Title: Sugar acid

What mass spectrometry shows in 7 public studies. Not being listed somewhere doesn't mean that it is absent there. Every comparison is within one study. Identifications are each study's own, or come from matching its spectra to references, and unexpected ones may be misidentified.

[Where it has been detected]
• blood plasma (Homo sapiens) — 1 study
• intestinal lumen (Homo sapiens) — 1 study
• stool (Homo sapiens) — 1 study
• liver (Mus musculus) — 1 study
• blood serum (Mus musculus) — 1 study
• liver (Rattus norvegicus) — 1 study
• blood plasma (Rattus norvegicus) — 1 study
• liver (Sus scrofa) — 1 study

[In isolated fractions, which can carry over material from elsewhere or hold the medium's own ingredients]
• C2C12 myotubes, culture medium (Mus musculus) — 1 study
• HL-1 cells, culture medium (Mus musculus) — 1 study

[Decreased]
• liver of 1-year-old rats | human amylin transgenic (HIP) vs wild type | 1.9-fold (n=10)